**Peroxiredoxin-2 (PRDX2) in Macaca mulatta**

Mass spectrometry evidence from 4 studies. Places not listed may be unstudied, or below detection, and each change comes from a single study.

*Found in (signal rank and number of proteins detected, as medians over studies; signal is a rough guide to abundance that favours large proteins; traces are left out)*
ovary: rank 32 of 4400 (1 study)
spleen: rank 42 of 6400 (1 study)
adrenal gland: rank 54 of 7100 (1 study)
pituitary gland: rank 59 of 7200 (1 study)
thymus: rank 58 of 6800 (1 study)
lung: rank 59 of 6200 (1 study)
hypothalamus: rank 68 of 6100 (1 study)
fallopian tube: rank 76 of 6400 (1 study)
femoral vein: rank 58 of 3300 (1 study)
uterus: rank 74 of 4800 (1 study)
thyroid gland: rank 77 of 5000 (1 study)
frontal pole: rank 95 of 6000 (1 study)
femoral artery: rank 74 of 3500 (1 study)
superior temporal gyrus: rank 100 of 6000 (1 study)
duodenum: rank 100 of 5900 (1 study)
facial skin: rank 80 of 3400 (1 study)
hippocampus: rank 100 of 5800 (1 study)
carotid artery: rank 96 of 4500 (1 study)
aortic arch: rank 100 of 4800 (1 study)
skin of back: rank 130 of 5300 (1 study)
supramarginal gyrus: rank 140 of 6200 (1 study)
stomach: rank 170 of 6600 (1 study)
liver: rank 150 of 4900 (1 study)
dorsolateral prefrontal cortex: rank 75 of 1100 (1 study)
cecum: rank 190 of 6500 (1 study)
kidney: rank 180 of 5900 (1 study)
ileocecum: rank 180 of 5300 (1 study)
entorhinal cortex: rank 100 of 1300 (1 study)
primary visual cortex: rank 99 of 1200 (1 study)
pancreas: rank 240 of 5300 (1 study)
heart: rank 210 of 3300 (1 study)
skeletal muscle: rank 160 of 2000 (1 study)
seminal plasma: rank 300 of 1600 (1 study)

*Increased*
albumin-depleted amniotic fluid from pregnant rhesus macaques | gestation day 110 vs day 85 | 1.7× (n=7)

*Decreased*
albumin-depleted amniotic fluid from pregnant rhesus macaques | gestation day 135 vs day 110 | 1.6× (n=7)